**Staphylococcus aureus SAOUHSC_00961 (Competence protein ComK)**

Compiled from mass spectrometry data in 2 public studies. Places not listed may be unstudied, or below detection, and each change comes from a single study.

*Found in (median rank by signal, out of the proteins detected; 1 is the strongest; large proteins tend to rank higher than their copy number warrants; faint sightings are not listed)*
* cultured cells; no. 1100 of 1600 (1 study)

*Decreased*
* monensin-resistant mutant 1 vs susceptible parent strain, in Staphylococcus aureus USA300 JE2 strains grown in Mueller-Hinton broth: 4.1-fold (n=2)
* monensin-resistant mutant 2 vs susceptible parent strain, in Staphylococcus aureus USA300 JE2 strains grown in Mueller-Hinton broth: 13-fold (n=2)
* monensin-resistant mutant 3 vs susceptible parent strain, in Staphylococcus aureus USA300 JE2 strains grown in Mueller-Hinton broth: 7.9-fold (n=2)
* monensin-resistant mutant 4 vs susceptible parent strain, in Staphylococcus aureus USA300 JE2 strains grown in Mueller-Hinton broth: 6.2-fold (n=2)
* 3.13 µM I16 vs DMSO, stationary phase, in Staphylococcus aureus NCTC 8325 cultures in stationary growth phase: quantified only in DMSO stationary (n=3)